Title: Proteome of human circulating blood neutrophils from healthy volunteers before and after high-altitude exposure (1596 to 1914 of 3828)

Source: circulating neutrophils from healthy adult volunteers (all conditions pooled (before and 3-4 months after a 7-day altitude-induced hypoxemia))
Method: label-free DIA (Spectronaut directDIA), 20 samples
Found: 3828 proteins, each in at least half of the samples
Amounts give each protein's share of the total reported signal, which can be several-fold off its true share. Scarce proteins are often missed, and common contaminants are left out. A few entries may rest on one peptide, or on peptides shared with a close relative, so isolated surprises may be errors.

1596. LRRC59 Leucine-rich repeat-containing protein 59; 18 ppm
1597. HGS Hepatocyte growth factor-regulated tyrosine kinase substrate; 18 ppm
1598. FAM114A2 Protein FAM114A2; 18 ppm
1599. RBM25 RNA-binding protein 25; 18 ppm
1600. DBI Acyl-CoA-binding protein; 18 ppm
1601. SNRPF Small nuclear ribonucleoprotein F; 18 ppm
1602. ENOPH1 Enolase-phosphatase E1; 18 ppm
1603. RAB3GAP2 Rab3 GTPase-activating protein non-catalytic subunit; 18 ppm
1604. RPL13A Large ribosomal subunit protein uL13; 18 ppm
1605. TGFB1 Transforming growth factor beta-1 proprotein; 18 ppm
1606. NACA Nascent polypeptide-associated complex subunit alpha, muscle-specific form; 17 ppm
1607. CASP8 Caspase-8; 17 ppm
1608. PPID Peptidyl-prolyl cis-trans isomerase D; 17 ppm
1609. ITM2B Integral membrane protein 2B; 17 ppm
1610. CASP4 Caspase-4; 17 ppm
1611. RPL24 Large ribosomal subunit protein eL24; 17 ppm
1612. SCFD1 Sec1 family domain-containing protein 1; 17 ppm
1613. MAT2A S-adenosylmethionine synthase isoform type-2; 17 ppm
1614. CD200R1 Cell surface glycoprotein CD200 receptor 1; 17 ppm
1615. ENSA Alpha-endosulfine; 17 ppm
1616. NUP155 Nuclear pore complex protein Nup155; 17 ppm
1617. TMEM205 Transmembrane protein 205; 17 ppm
1618. ATP5MF ATP synthase F(0) complex subunit f, mitochondrial; 17 ppm
1619. NUP153 Nuclear pore complex protein Nup153; 17 ppm
1620. IARS2 Isoleucine--tRNA ligase, mitochondrial; 17 ppm
1621. MAT2B Methionine adenosyltransferase 2 subunit beta; 17 ppm
1622. RPL38 Large ribosomal subunit protein eL38; 17 ppm
1623. ANKRD22 Ankyrin repeat domain-containing protein 22; 17 ppm
1624. AHSA1 Activator of 90 kDa heat shock protein ATPase homolog 1; 17 ppm
1625. TP53I11 Tumor protein p53-inducible protein 11; 17 ppm
1626. UNC45A Protein unc-45 homolog A; 17 ppm
1627. PSMF1 Proteasome inhibitor PI31 subunit; 17 ppm
1628. HAGH Hydroxyacylglutathione hydrolase, mitochondrial; 17 ppm
1629. TRADD Tumor necrosis factor receptor type 1-associated DEATH domain protein; 17 ppm
1630. C3 Complement C3; 17 ppm
1631. PSD4 PH and SEC7 domain-containing protein 4; 17 ppm
1632. RPL18 Large ribosomal subunit protein eL18; 17 ppm
1633. SMS Spermine synthase; 17 ppm
1634. DCTN3 Dynactin subunit 3; 17 ppm
1635. VPS28 Vacuolar protein sorting-associated protein 28 homolog; 17 ppm
1636. CD14 Monocyte differentiation antigen CD14; 17 ppm
1637. QDPR Dihydropteridine reductase; 17 ppm
1638. UBE2L5 Ubiquitin-conjugating enzyme E2 L5; 17 ppm
1639. BTF3L4 Transcription factor BTF3 homolog 4; 17 ppm
1640. DNAJC3 DnaJ homolog subfamily C member 3; 17 ppm
1641. NUP210 Nuclear pore membrane glycoprotein 210; 17 ppm
1642. BOLA2 BolA-like protein 2; 17 ppm
1643. IMPA2 Inositol monophosphatase 2; 17 ppm
1644. NOP56 Nucleolar protein 56; 17 ppm
1645. MEMO1 Protein MEMO1; 17 ppm
1646. ARHGAP15 Rho GTPase-activating protein 15; 17 ppm
1647. EIF3J Eukaryotic translation initiation factor 3 subunit J; 17 ppm
1648. UBA2 SUMO-activating enzyme subunit 2; 17 ppm
1649. STX11 Syntaxin-11; 17 ppm
1650. SSRP1 FACT complex subunit SSRP1; 17 ppm
1651. KIF21B Kinesin-like protein KIF21B; 17 ppm
1652. COPS6 COP9 signalosome complex subunit 6; 17 ppm
1653. HBB Hemoglobin subunit beta; 16 ppm
1654. SSR4 Translocon-associated protein subunit delta; 16 ppm
1655. LXN Latexin; 16 ppm
1656. ADA2 Adenosine deaminase 2; 16 ppm
1657. UFC1 Ubiquitin-fold modifier-conjugating enzyme 1; 16 ppm
1658. RPL10 Large ribosomal subunit protein uL16; 16 ppm
1659. FHIP2A FHF complex subunit HOOK interacting protein 2A; 16 ppm
1660. CPT2 Carnitine O-palmitoyltransferase 2, mitochondrial; 16 ppm
1661. TRA2A Transformer-2 protein homolog alpha; 16 ppm
1662. CHMP1B Charged multivesicular body protein 1b; 16 ppm
1663. PPIP5K2 Inositol hexakisphosphate and diphosphoinositol-pentakisphosphate kinase 2; 16 ppm
1664. PSIP1 PC4 and SFRS1-interacting protein; 16 ppm
1665. WDR44 WD repeat-containing protein 44; 16 ppm
1666. GAPVD1 GTPase-activating protein and VPS9 domain-containing protein 1; 16 ppm
1667. SFXN1 Sideroflexin-1; 16 ppm
1668. RASSF5 Ras association domain-containing protein 5; 16 ppm
1669. TBC1D5 TBC1 domain family member 5; 16 ppm
1670. NUTF2 Nuclear transport factor 2; 16 ppm
1671. GAA Lysosomal alpha-glucosidase; 16 ppm
1672. TBK1 Serine/threonine-protein kinase TBK1; 16 ppm
1673. LANCL1 Glutathione S-transferase LANCL1; 16 ppm
1674. IRAG2 Inositol 1,4,5-triphosphate receptor associated 2; 16 ppm
1675. DENR Density-regulated protein; 16 ppm
1676. VAV3 Guanine nucleotide exchange factor VAV3; 16 ppm
1677. AP2S1 AP-2 complex subunit sigma; 16 ppm
1678. RAP1GAP2 Rap1 GTPase-activating protein 2; 16 ppm
1679. RPS28 Small ribosomal subunit protein eS28; 16 ppm
1680. FKBP5 Peptidyl-prolyl cis-trans isomerase FKBP5; 16 ppm
1681. STRAP Serine-threonine kinase receptor-associated protein; 16 ppm
1682. ALPL Alkaline phosphatase, tissue-nonspecific isozyme; 16 ppm
1683. ZC3HAV1 Zinc finger CCCH-type antiviral protein 1; 16 ppm
1684. RPS23 Small ribosomal subunit protein uS12; 16 ppm
1685. PUF60 Poly(U)-binding-splicing factor PUF60; 16 ppm
1686. MAGT1 Dolichyl-diphosphooligosaccharide--protein glycosyltransferase subunit MAGT1; 16 ppm
1687. PSMD14 26S proteasome non-ATPase regulatory subunit 14; 16 ppm
1688. SEPHS1 Selenide, water dikinase 1; 16 ppm
1689. NRM Nurim; 15 ppm
1690. ABHD10 Palmitoyl-protein thioesterase ABHD10, mitochondrial; 15 ppm
1691. STK24 Serine/threonine-protein kinase 24; 15 ppm
1692. SLC25A20 Mitochondrial carnitine/acylcarnitine carrier protein; 15 ppm
1693. IAH1 Isoamyl acetate-hydrolyzing esterase 1 homolog; 15 ppm
1694. SPI1 Transcription factor PU.1; 15 ppm
1695. PIGT GPI-anchor transamidase component PIGT; 15 ppm
1696. EPB41 Protein 4.1; 15 ppm
1697. MPLKIP M-phase-specific PLK1-interacting protein; 15 ppm
1698. UPP1 Uridine phosphorylase 1; 15 ppm
1699. TMX3 Protein disulfide-isomerase TMX3; 15 ppm
1700. MBNL1 Muscleblind-like protein 1; 15 ppm
1701. ACP3 Prostatic acid phosphatase; 15 ppm
1702. PPCS Phosphopantothenate--cysteine ligase; 15 ppm
1703. ARMT1 Damage-control phosphatase ARMT1; 15 ppm
1704. ELMO2 Engulfment and cell motility protein 2; 15 ppm
1705. CTSH Pro-cathepsin H; 15 ppm
1706. SAMD9 Sterile alpha motif domain-containing protein 9; 15 ppm
1707. PSMB7 Proteasome subunit beta type-7; 15 ppm
1708. MAVS Mitochondrial antiviral-signaling protein; 15 ppm
1709. PDAP1 28 kDa heat- and acid-stable phosphoprotein; 15 ppm
1710. DNAJA1 DnaJ homolog subfamily A member 1; 15 ppm
1711. NRBF2 Nuclear receptor-binding factor 2; 15 ppm
1712. NUDT3 Diphosphoinositol polyphosphate phosphohydrolase 1; 15 ppm
1713. PAPSS1 Bifunctional 3'-phosphoadenosine 5'-phosphosulfate synthase 1; 15 ppm
1714. CCDC93 Coiled-coil domain-containing protein 93; 15 ppm
1715. PEX11B Peroxisomal membrane protein 11B; 15 ppm
1716. GPS1 COP9 signalosome complex subunit 1; 15 ppm
1717. SSBP1 Single-stranded DNA-binding protein, mitochondrial; 15 ppm
1718. TXNDC5 Thioredoxin domain-containing protein 5; 15 ppm
1719. UFD1 Ubiquitin recognition factor in ER-associated degradation protein 1; 15 ppm
1720. PDLIM5 PDZ and LIM domain protein 5; 15 ppm
1721. OGA Protein O-GlcNAcase; 15 ppm
1722. TUBG1 Tubulin gamma-1 chain; 15 ppm
1723. KPNA3 Importin subunit alpha-4; 15 ppm
1724. CCT6B T-complex protein 1 subunit zeta-2; 15 ppm
1725. IGHA1 Immunoglobulin heavy constant alpha 1; 15 ppm
1726. SCAMP3 Secretory carrier-associated membrane protein 3; 15 ppm
1727. NECAP2 Adaptin ear-binding coat-associated protein 2; 15 ppm
1728. TRAPPC3 Trafficking protein particle complex subunit 3; 15 ppm
1729. TOR4A Torsin-4A; 15 ppm
1730. SUMO1 Small ubiquitin-related modifier 1; 15 ppm
1731. VKORC1 Vitamin K epoxide reductase complex subunit 1; 15 ppm
1732. NPLOC4 Nuclear protein localization protein 4 homolog; 14 ppm
1733. AP3S1 AP-3 complex subunit sigma-1; 14 ppm
1734. ARL1 ADP-ribosylation factor-like protein 1; 14 ppm
1735. SMU1 WD40 repeat-containing protein SMU1; 14 ppm
1736. LPCAT3 Lysophospholipid acyltransferase 5; 14 ppm
1737. CUL4B Cullin-4B; 14 ppm
1738. AGAP2 Arf-GAP with GTPase, ANK repeat and PH domain-containing protein 2; 14 ppm
1739. LSM4 U6 snRNA-associated Sm-like protein LSm4; 14 ppm
1740. GCN1 Stalled ribosome sensor GCN1; 14 ppm
1741. CYC1 Cytochrome c1, heme protein, mitochondrial; 14 ppm
1742. EIF5 Eukaryotic translation initiation factor 5; 14 ppm
1743. RPS6KA2 Ribosomal protein S6 kinase alpha-2; 14 ppm
1744. TUBB6 Tubulin beta-6 chain; 14 ppm
1745. PGRMC1 Membrane-associated progesterone receptor component 1; 14 ppm
1746. VPS11 Vacuolar protein sorting-associated protein 11 homolog; 14 ppm
1747. OGFR Opioid growth factor receptor; 14 ppm
1748. RELA Transcription factor p65; 14 ppm
1749. ECHDC1 Ethylmalonyl-CoA decarboxylase; 14 ppm
1750. AIP AH receptor-interacting protein; 14 ppm
1751. FUCA1 Tissue alpha-L-fucosidase; 14 ppm
1752. EIF3H Eukaryotic translation initiation factor 3 subunit H; 14 ppm
1753. LILRA6 Leukocyte immunoglobulin-like receptor subfamily A member 6; 14 ppm
1754. MPDU1 Mannose-P-dolichol utilization defect 1 protein; 14 ppm
1755. PEF1 Peflin; 14 ppm
1756. GSPT1 Eukaryotic peptide chain release factor GTP-binding subunit ERF3A; 14 ppm
1757. DNAJB1 DnaJ homolog subfamily B member 1; 14 ppm
1758. JUP Junction plakoglobin; 14 ppm
1759. GPX4 Phospholipid hydroperoxide glutathione peroxidase GPX4; 14 ppm
1760. CYTH4 Cytohesin-4; 14 ppm
1761. IFITM2 Interferon-induced transmembrane protein 2; 14 ppm
1762. LITAF Lipopolysaccharide-induced tumor necrosis factor-alpha factor; 14 ppm
1763. CTPS1 CTP synthase 1; 14 ppm
1764. EIF3F Eukaryotic translation initiation factor 3 subunit F; 14 ppm
1765. LILRB3 Leukocyte immunoglobulin-like receptor subfamily B member 3; 14 ppm
1766. RAB35 Ras-related protein Rab-35; 14 ppm
1767. AGA N(4)-(beta-N-acetylglucosaminyl)-L-asparaginase; 14 ppm
1768. NEK7 Serine/threonine-protein kinase Nek7; 14 ppm
1769. DOK1 Docking protein 1; 14 ppm
1770. NAP1L1 Nucleosome assembly protein 1-like 1; 14 ppm
1771. BCL2L13 Bcl-2-like protein 13; 14 ppm
1772. CPT1A Carnitine O-palmitoyltransferase 1, liver isoform; 14 ppm
1773. PPP4R1 Serine/threonine-protein phosphatase 4 regulatory subunit 1; 14 ppm
1774. TPM4 Tropomyosin alpha-4 chain; 14 ppm
1775. GLA Alpha-galactosidase A; 14 ppm
1776. LYST Lysosomal-trafficking regulator; 14 ppm
1777. VPS25 Vacuolar protein-sorting-associated protein 25; 14 ppm
1778. BMX Cytoplasmic tyrosine-protein kinase BMX; 14 ppm
1779. ABHD17B Alpha/beta hydrolase domain-containing protein 17B; 14 ppm
1780. NAXE NAD(P)H-hydrate epimerase; 13 ppm
1781. CNPY2 Protein canopy homolog 2; 13 ppm
1782. ARHGAP27 Rho GTPase-activating protein 27; 13 ppm
1783. CFD Complement factor D; 13 ppm
1784. RPL15 Large ribosomal subunit protein eL15; 13 ppm
1785. CSNK2A2 Casein kinase II subunit alpha'; 13 ppm
1786. RASA2 Ras GTPase-activating protein 2; 13 ppm
1787. PCNP PEST proteolytic signal-containing nuclear protein; 13 ppm
1788. ADPRS ADP-ribosylhydrolase ARH3; 13 ppm
1789. RPL35 Large ribosomal subunit protein uL29; 13 ppm
1790. PCYT1A Choline-phosphate cytidylyltransferase A; 13 ppm
1791. TRIM28 Transcription intermediary factor 1-beta; 13 ppm
1792. MGST2 Microsomal glutathione S-transferase 2; 13 ppm
1793. OSBP Oxysterol-binding protein 1; 13 ppm
1794. CDS2 Phosphatidate cytidylyltransferase 2; 13 ppm
1795. UTRN Utrophin; 13 ppm
1796. UBE2V2 Ubiquitin-conjugating enzyme E2 variant 2; 13 ppm
1797. HIDE1 Protein HIDE1; 13 ppm
1798. TACC3 Transforming acidic coiled-coil-containing protein 3; 13 ppm
1799. MAP4 Microtubule-associated protein 4; 13 ppm
1800. PRKCH/PRKCE Protein kinase C eta type; 13 ppm
1801. HNRNPLL Heterogeneous nuclear ribonucleoprotein L-like; 13 ppm
1802. EHD4 EH domain-containing protein 4; 13 ppm
1803. IFIT1 Antiviral innate immune response effector IFIT1; 13 ppm
1804. GTPBP1 GTP-binding protein 1; 13 ppm
1805. PARP14 Protein mono-ADP-ribosyltransferase PARP14; 13 ppm
1806. TMT1A Thiol S-methyltransferase TMT1A; 13 ppm
1807. AIMP2 Aminoacyl tRNA synthase complex-interacting multifunctional protein 2; 13 ppm
1808. ERH Enhancer of rudimentary homolog; 13 ppm
1809. UFM1 Ubiquitin-fold modifier 1; 13 ppm
1810. CPSF6 Cleavage and polyadenylation specificity factor subunit 6; 13 ppm
1811. PFDN2 Prefoldin subunit 2; 13 ppm
1812. EEA1 Early endosome antigen 1; 13 ppm
1813. CXCR1 C-X-C chemokine receptor type 1; 13 ppm
1814. ABR Active breakpoint cluster region-related protein; 13 ppm
1815. PPIL3 Peptidyl-prolyl cis-trans isomerase-like 3; 13 ppm
1816. GIMAP4 GTPase IMAP family member 4; 13 ppm
1817. RPL28 Large ribosomal subunit protein eL28; 13 ppm
1818. RIN3 Ras and Rab interactor 3; 13 ppm
1819. OAS3 2'-5'-oligoadenylate synthase 3; 13 ppm
1820. SCAMP4 Secretory carrier-associated membrane protein 4; 13 ppm
1821. MTMR3 Phosphatidylinositol-3,5-bisphosphate 3-phosphatase MTMR3; 13 ppm
1822. SLC25A10 Mitochondrial dicarboxylate carrier; 12 ppm
1823. EDC4 Enhancer of mRNA-decapping protein 4; 12 ppm
1824. RPL29 Large ribosomal subunit protein eL29; 12 ppm
1825. TXNIP Thioredoxin-interacting protein; 12 ppm
1826. SLC27A2 Long-chain fatty acid transport protein 2; 12 ppm
1827. CBX1 Chromobox protein homolog 1; 12 ppm
1828. IPCEF1 Interactor protein for cytohesin exchange factors 1; 12 ppm
1829. SCRN1 Secernin-1; 12 ppm
1830. WASHC4 WASH complex subunit 4; 12 ppm
1831. RPE Ribulose-phosphate 3-epimerase; 12 ppm
1832. DAPK2 Death-associated protein kinase 2; 12 ppm
1833. BANF1 Barrier-to-autointegration factor; 12 ppm
1834. NUDT2 Bis(5'-nucleosyl)-tetraphosphatase [asymmetrical]; 12 ppm
1835. DUSP23 Dual specificity protein phosphatase 23; 12 ppm
1836. WASHC2A WASH complex subunit 2A; 12 ppm
1837. GSTM2 Glutathione S-transferase Mu 2; 12 ppm
1838. DPM1 Dolichol-phosphate mannosyltransferase subunit 1; 12 ppm
1839. NHLRC2 NHL repeat-containing protein 2; 12 ppm
1840. MROH1 Maestro heat-like repeat-containing protein family member 1; 12 ppm
1841. XRN2 5'-3' exoribonuclease 2; 12 ppm
1842. EIF3G Eukaryotic translation initiation factor 3 subunit G; 12 ppm
1843. NUDT16 U8 snoRNA-decapping enzyme; 12 ppm
1844. OSCAR Osteoclast-associated immunoglobulin-like receptor; 12 ppm
1845. EIF3K Eukaryotic translation initiation factor 3 subunit K; 12 ppm
1846. BDH1 D-beta-hydroxybutyrate dehydrogenase, mitochondrial; 12 ppm
1847. FKBP8 Peptidyl-prolyl cis-trans isomerase FKBP8; 12 ppm
1848. TLR8 Toll-like receptor 8; 12 ppm
1849. PFN3 Profilin-3; 12 ppm
1850. CISD2 CDGSH iron-sulfur domain-containing protein 2; 12 ppm
1851. HMOX2 Heme oxygenase 2; 12 ppm
1852. RER1 Protein RER1; 12 ppm
1853. CD300A CMRF35-like molecule 8; 12 ppm
1854. SDHB Succinate dehydrogenase [ubiquinone] iron-sulfur subunit, mitochondrial; 12 ppm
1855. PIK3CG Phosphatidylinositol 4,5-bisphosphate 3-kinase catalytic subunit gamma isoform; 12 ppm
1856. TRAPPC4 Trafficking protein particle complex subunit 4; 12 ppm
1857. RBL1 Retinoblastoma-like protein 1; 12 ppm
1858. EIF1 Eukaryotic translation initiation factor 1; 12 ppm
1859. NDUFA9 NADH dehydrogenase [ubiquinone] 1 alpha subcomplex subunit 9, mitochondrial; 12 ppm
1860. DRG1 Developmentally-regulated GTP-binding protein 1; 12 ppm
1861. DDAH2 Putative hydrolase DDAH2; 12 ppm
1862. FFAR2 Free fatty acid receptor 2; 12 ppm
1863. NAE1 NEDD8-activating enzyme E1 regulatory subunit; 12 ppm
1864. JPT1 Jupiter microtubule associated homolog 1; 12 ppm
1865. FKBP4 Peptidyl-prolyl cis-trans isomerase FKBP4; 12 ppm
1866. NLRX1 NLR family member X1; 12 ppm
1867. GHITM Growth hormone-inducible transmembrane protein; 12 ppm
1868. DCUN1D1 DCN1-like protein 1; 12 ppm
1869. COX6C Cytochrome c oxidase subunit 6C; 12 ppm
1870. RHEB GTP-binding protein Rheb; 12 ppm
1871. MOB4 MOB-like protein phocein; 12 ppm
1872. MBP Myelin basic protein; 12 ppm
1873. FRYL Protein furry homolog-like; 12 ppm
1874. SUGT1 Protein SGT1 homolog; 12 ppm
1875. STXBP3 Syntaxin-binding protein 3; 12 ppm
1876. RTCA RNA 3'-terminal phosphate cyclase; 12 ppm
1877. EIF4G1 Eukaryotic translation initiation factor 4 gamma 1; 12 ppm
1878. ACTR10 Actin-related protein 10; 11 ppm
1879. TRAF3IP3 TRAF3-interacting JNK-activating modulator; 11 ppm
1880. DIP2B Disco-interacting protein 2 homolog B; 11 ppm
1881. CNIH4 Protein cornichon homolog 4; 11 ppm
1882. PREB Guanine nucleotide-exchange factor SEC12; 11 ppm
1883. EBP 3-beta-hydroxysteroid-Delta(8),Delta(7)-isomerase; 11 ppm
1884. FAU Ubiquitin-like FUBI-ribosomal protein eS30 fusion protein; 11 ppm
1885. CHMP5 Charged multivesicular body protein 5; 11 ppm
1886. COMMD9 COMM domain-containing protein 9; 11 ppm
1887. ISOC1 Isochorismatase domain-containing protein 1; 11 ppm
1888. NPTN Neuroplastin; 11 ppm
1889. FARSA Phenylalanine--tRNA ligase alpha subunit; 11 ppm
1890. VPS39 Vam6/Vps39-like protein; 11 ppm
1891. NUCKS1 Nuclear ubiquitous casein and cyclin-dependent kinase substrate 1; 11 ppm
1892. RPA3 Replication protein A 14 kDa subunit; 11 ppm
1893. PHGDH D-3-phosphoglycerate dehydrogenase; 11 ppm
1894. RAD50 DNA repair protein RAD50; 11 ppm
1895. TMCO1 Calcium load-activated calcium channel; 11 ppm
1896. COPS7B COP9 signalosome complex subunit 7b; 11 ppm
1897. ECPAS Proteasome adapter and scaffold protein ECM29; 11 ppm
1898. ACOT9 Acyl-coenzyme A thioesterase 9, mitochondrial; 11 ppm
1899. UBA5 Ubiquitin-like modifier-activating enzyme 5; 11 ppm
1900. PRKD2 Serine/threonine-protein kinase D2; 11 ppm
1901. NPL N-acetylneuraminate lyase; 11 ppm
1902. PHPT1 14 kDa phosphohistidine phosphatase; 11 ppm
1903. HSP90AA4P Putative heat shock protein HSP 90-alpha A4; 11 ppm
1904. PRMT5 Protein arginine N-methyltransferase 5; 11 ppm
1905. RALA Ras-related protein Ral-A; 11 ppm
1906. DDX19B ATP-dependent RNA helicase DDX19B; 11 ppm
1907. F11R Junctional adhesion molecule A; 11 ppm
1908. RIPK1 Receptor-interacting serine/threonine-protein kinase 1; 11 ppm
1909. NRBP1 Nuclear receptor-binding protein; 11 ppm
1910. NUP62 Nuclear pore glycoprotein p62; 11 ppm
1911. RIGI Antiviral innate immune response receptor RIG-I; 11 ppm
1912. DYNLRB1 Dynein light chain roadblock-type 1; 11 ppm
1913. RPA2 Replication protein A 32 kDa subunit; 11 ppm
1914. EIF4E Eukaryotic translation initiation factor 4E; 11 ppm